Sepiapterin

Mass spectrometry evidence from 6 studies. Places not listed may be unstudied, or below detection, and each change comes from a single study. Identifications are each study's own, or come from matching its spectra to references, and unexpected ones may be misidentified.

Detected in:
- urine (Homo sapiens) — 4 studies
- feces (Mus musculus) — 1 study

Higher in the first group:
- high-cellulose purified diet vs low-fiber purified diet, both with anti-PD-1 — feces of female C57BL/6J mice bearing subcutaneous tumors — 3.9× (n=6)
- high-cellulose purified diet with 8% inulin vs low-fiber purified diet, both with anti-PD-1 — feces of female C57BL/6J mice bearing subcutaneous tumors — 4.8× (n=6)

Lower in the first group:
- hypoxia (2% O2) vs normoxia (21% O2) — human HCT-116 colorectal cancer cells, aqueous-phase metabolite extract — 5.1× (n=10)
- anoxia (0.1% O2) vs normoxia (21% O2) — human HCT-116 colorectal cancer cells, aqueous-phase metabolite extract — 6.5× (n=10)